# Mus musculus Timm8a1 – Mitochondrial import inner membrane translocase subunit Tim8 A (entries 1 to 156 of 313)

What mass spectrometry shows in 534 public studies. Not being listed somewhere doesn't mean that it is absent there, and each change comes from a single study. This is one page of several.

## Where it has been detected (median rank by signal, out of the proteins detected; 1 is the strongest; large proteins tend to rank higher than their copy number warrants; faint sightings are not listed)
* hepatoma cells — rank 300 of 8600 (1 study)
* pancreatic cancer cells — rank 330 of 7100 (1 study)
* orthotopic ovarian tumor — rank 130 of 930 (1 study)
* small cell lung cancer cells — rank 400 of 5700 (1 study)
* intestinal epithelial cells — rank 480 of 7300 (1 study)
* hepatocytes — rank 360 of 3900 (5 studies, 100 to 3000)
* astrocytes — rank 520 of 6800 (2 studies, 440 to 590)
* pluripotent stem cells — rank 560 of 7000 (1 study)
* immortalized bone marrow-derived macrophages — rank 440 of 3500 (3 studies, 380 to 1400)
* Hepa 1-6 cells — rank 600 of 6100 (2 studies, 580 to 620)
* intestine — rank 670 of 7600 (3 studies, 350 to 2200)
* kidney medullary cells — rank 600 of 4200 (1 study)
* Purkinje cells — rank 490 of 2600 (1 study)
* intestinal crypts — rank 610 of 4100 (1 study)
* kidney cortex — rank 400 of 1800 (1 study)
* hippocampal neurons — rank 890 of 8000 (1 study)
* lung adenocarcinoma cells — rank 750 of 5500 (1 study)
* right ventricle — rank 700 of 4800 (4 studies, 600 to 1000)
* gonadal white adipocytes — rank 940 of 7600 (1 study)
* soleus muscle — rank 530 of 2400 (5 studies, 190 to 1200)
* left ventricle — rank 770 of 4700 (6 studies, 590 to 1200)
* peritoneal macrophages — rank 920 of 6800 (1 study)
* Y1 cells — rank 700 of 3400 (1 study)
* stomach — rank 1100 of 7700 (3 studies, 710 to 1400)
* activated T cells — rank 590 of 2300 (1 study)
* kidney abscess (Mus musculus with Staphylococcus aureus) — rank 570 of 2100 (1 study)
* reprogrammed hepatocytes — rank 770 of 3800 (1 study)
* heart — rank 760 of 3600 (31 studies, middle half 500 to 1200)
* mIMCD-3 cells — rank 900 of 5100 (2 studies, 800 to 1000)
* gonadal adipose tissue — rank 1000 of 6400 (1 study)
* glomerulus — rank 1000 of 6200 (4 studies, 440 to 1800)
* Neuro-2a cells — rank 770 of 3500 (3 studies, 700 to 1100)
* primary myoblasts — rank 920 of 5000 (2 studies, 880 to 960)
* large intestine — rank 1100 of 7300 (1 study)
* splenic red pulp macrophages — rank 1100 of 6400 (1 study)
* Paneth cells — rank 920 of 4600 (1 study)
* cerebellum — rank 1000 of 5500 (7 studies, 630 to 4700)
* preCFU-E bone marrow progenitors — rank 940 of 4400 (1 study)
* GT1-7 cells — rank 870 of 3700 (1 study)
* AML12 cells — rank 900 of 3900 (2 studies, 500 to 1300)
* hematopoietic progenitor cells — rank 1200 of 6600 (1 study)
* iKras PDAC cells — rank 1100 of 5100 (1 study)
* spinal cord — rank 880 of 3500 (3 studies, 820 to 4800)
* Paneth cells (Mus musculus with Salmonella enterica) — rank 1000 of 4600 (1 study)
* liver — rank 1000 of 4800 (73 studies, middle half 730 to 1800)
* mammary tumor cells — rank 780 of 2700 (1 study)
* brown adipose tissue — rank 940 of 3800 (8 studies, middle half 750 to 1100)
* NCU10K cells — rank 940 of 3600 (1 study)
* blood progenitor cells — rank 1400 of 8300 (1 study)
* spleen — rank 1300 of 6800 (10 studies, middle half 950 to 1800)
* Ba/F3 cells — rank 1100 of 4900 (3 studies, 1000 to 1600)
* MIN6 cells — rank 1500 of 8300 (1 study)
* morula — rank 800 of 2400 (2 studies, 630 to 960)
* neural stem cells — rank 980 of 3600 (2 studies, 930 to 1000)
* cardiomyocytes — rank 1200 of 5500 (3 studies, 510 to 2400)
* blastocyst — rank 920 of 3100 (4 studies, 690 to 1200)
* muscle satellite cells — rank 870 of 2700 (1 study)
* hematopoietic stem cells — rank 1200 of 5100 (2 studies, 760 to 1700)
* Renca cells — rank 520 of 920 (1 study)
* hypothalamus — rank 1300 of 6000 (7 studies, 1000 to 1800)
* jejunum — rank 1400 of 6700 (2 studies, 780 to 2100)
* cortex — rank 1300 of 5400 (2 studies, 830 to 1700)
* spleen T cells — rank 1000 of 3300 (1 study)
* kidney tubules — rank 1400 of 6100 (2 studies, 1200 to 1500)
* peritoneal exudate cells — rank 1200 of 4700 (1 study)
* macrophages — rank 1300 of 5500 (2 studies, 1100 to 1600)
* heart infarct border zone — rank 960 of 2900 (1 study)
* brain endothelial cells — rank 1300 of 4900 (4 studies, 850 to 1600)
* kidney — rank 1400 of 5700 (19 studies, middle half 950 to 1900)
* Pfa1 embryonic fibroblasts — rank 790 of 1900 (1 study)
* embryo — rank 1400 of 5700 (1 study)
* Hoxb8-derived macrophages — rank 1300 of 5100 (2 studies, 1000 to 1600)
* RAW264.7 cells — rank 1300 of 4900 (3 studies, 1100 to 1800)
* skeletal muscle — rank 1200 of 3800 (8 studies, middle half 930 to 1400)
* heart left ventricle — rank 730 of 1500 (5 studies, 270 to 1200)
* colon epithelial cells — rank 1300 of 4700 (3 studies, 1000 to 3200)
* colon crypt stem cells — rank 770 of 1600 (1 study)
* back skin — rank 1200 of 3600 (1 study)
* pancreatic epithelial cells — rank 1400 of 5400 (1 study)
* femur — rank 1500 of 6200 (1 study)
* forepaw — rank 830 of 1800 (1 study)
* colon enterocytes — rank 760 of 1500 (1 study)
* motor cortex — rank 900 of 2100 (1 study)
* colon absorptive progenitor cells — rank 810 of 1600 (1 study)
* dentate gyrus — rank 1200 of 3800 (2 studies, 620 to 1800)
* gastrocnemius muscle — rank 1300 of 4100 (3 studies, 1100 to 1600)
* BV-2 cells — rank 1600 of 6000 (5 studies, 710 to 2800)
* splenic CD4+ T cells — rank 830 of 1700 (1 study)
* RIL-175 cells — rank 900 of 1900 (1 study)
* olfactory bulb — rank 1200 of 3200 (2 studies, 980 to 1400)
* somites — rank 1800 of 7500 (1 study)
* preMegE bone marrow progenitors — rank 1400 of 4200 (1 study)
* left atrium — rank 1600 of 5500 (1 study)
* sublingual gland — rank 1300 of 3900 (1 study)
* cochlea — rank 760 of 1300 (1 study)
* submandibular gland — rank 1300 of 3900 (1 study)
* quadriceps muscle — rank 1400 of 4200 (2 studies, 1200 to 1600)
* Hoxb8-FL cells — rank 1100 of 2600 (1 study)
* CD4+ T cells — rank 1700 of 6100 (5 studies, 620 to 4700)
* 3T3-L1 adipocytes — rank 1200 of 3000 (1 study)
* fibroblasts — rank 1800 of 6400 (2 studies, 940 to 2600)
* activated splenocytes — rank 1600 of 5000 (1 study)
* naive CD4+ T cells — rank 1200 of 3100 (1 study)
* cortical neurons — rank 1700 of 5500 (5 studies, 1000 to 2700)
* small intestine — rank 1900 of 6900 (1 study)
* pelvis — rank 1800 of 6100 (1 study)
* LSK hematopoietic stem and progenitor cells — rank 910 of 1500 (1 study)
* thymus — rank 1800 of 5800 (2 studies, 1200 to 2400)
* bone marrow pro/pre-B cells — rank 1500 of 4200 (1 study)
* T cells — rank 2000 of 6800 (2 studies, 970 to 3000)
* brain — rank 1800 of 5600 (33 studies, middle half 1400 to 2600)
* embryonic stem cells — rank 1700 of 4900 (22 studies, middle half 930 to 2200)
* nucleus accumbens — rank 1100 of 1900 (1 study)
* cerebral cortex — rank 2000 of 6600 (9 studies, middle half 1900 to 2100)
* bone marrow-derived dendritic cells — rank 1300 of 2900 (2 studies, 1200 to 1400)
* NIH-3T3 cells — rank 1800 of 5300 (6 studies, 550 to 2900)
* extensor digitorum longus muscle — rank 1000 of 1600 (1 study)
* forearm bone — rank 2000 of 6400 (1 study)
* cortical cultures — rank 1600 of 4200 (1 study)
* intestinal organoids — rank 1700 of 4600 (3 studies, 1100 to 2300)
* anterior presomitic mesoderm — rank 2200 of 7500 (1 study)
* CD8+ T cells — rank 2000 of 6600 (9 studies, middle half 1100 to 2900)
* skin fibroblasts — rank 1900 of 5400 (1 study)
* hippocampus — rank 1700 of 4400 (33 studies, middle half 1000 to 2400)
* muscle — rank 1500 of 3500 (2 studies)
* cortical cultures (Mus musculus with Human alphaherpesvirus 1) — rank 1600 of 4100 (1 study)
* right atrium — rank 1900 of 5500 (1 study)
* posterior presomitic mesoderm — rank 2200 of 7400 (1 study)
* microglia — rank 2000 of 6100 (6 studies, 880 to 4200)
* Th2 cells — rank 2200 of 7200 (1 study)
* urine — rank 1200 of 2000 (1 study)
* mast cells — rank 2100 of 6600 (1 study)
* embryonic fibroblasts — rank 1800 of 4700 (21 studies, middle half 1400 to 2000)
* subcutaneous white adipose tissue — rank 2100 of 6100 (3 studies, 1200 to 3100)
* spinal cord stem cell cultures — rank 2300 of 7700 (1 study)
* calvarial osteoblasts — rank 1900 of 4800 (1 study)
* cortico-hippocampal neurons — rank 1700 of 3800 (1 study)
* colon — rank 1500 of 3200 (7 studies, 980 to 2000)
* bone marrow neutrophils — rank 1600 of 3700 (2 studies, 950 to 2300)
* head — rank 2100 of 5800 (1 study)
* retina — rank 1500 of 3000 (7 studies, 690 to 4000)
* Hoxb8 progenitor cells — rank 1900 of 4800 (1 study)
* ovary — rank 2300 of 6900 (2 studies, 920 to 3700)
* retinal progenitor cells — rank 1900 of 4700 (1 study)
* prefrontal cortex — rank 2100 of 5600 (2 studies, 2000 to 2300)
* sperm — rank 1700 of 3400 (2 studies, 1200 to 2200)
* peritoneal mast cells — rank 2000 of 4700 (1 study)
* neural progenitor cells — rank 2000 of 4600 (2 studies, 1600 to 2300)
* pancreatic islets — rank 2200 of 5700 (2 studies, 1800 to 2600)
* forebrain — rank 2000 of 4700 (2 studies, 1000 to 3000)
* E0771 cells — rank 2300 of 6000 (1 study)
* corpus callosum — rank 2000 of 4500 (1 study)
* ventral tegmental area — rank 1700 of 3200 (1 study)
* KP-1 cells — rank 1800 of 3600 (1 study)
* thalamus — rank 2800 of 8800 (1 study)
* bone marrow — rank 2700 of 7600 (2 studies, 2000 to 3300)